## YWHAE, 14-3-3 protein epsilon in Equus caballus

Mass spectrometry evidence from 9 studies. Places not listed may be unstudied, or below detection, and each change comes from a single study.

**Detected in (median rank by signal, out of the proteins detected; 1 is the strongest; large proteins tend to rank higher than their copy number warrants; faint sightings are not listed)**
* endometrium — rank 24 of 2000 (1 study)
* right ventricle — rank 180 of 4600 (1 study)
* right atrium — rank 170 of 3900 (2 studies, 150 to 180)
* left ventricle — rank 180 of 3600 (2 studies, 180 to 190)
* left atrium — rank 180 of 3100 (3 studies, 150 to 300)
* superficial digital flexor tendon — rank 230 of 4600 (1 study)
* deep digital flexor tendon — rank 230 of 3900 (1 study)
* common digital extensor tendon — rank 250 of 3800 (1 study)
* synovial fluid — rank 140 of 670 (1 study)
* articular cartilage — rank 290 of 3000 (1 study)
* dental pulp — rank 320 of 880 (1 study)
* myofibroblasts — rank 870 of 3200 (1 study)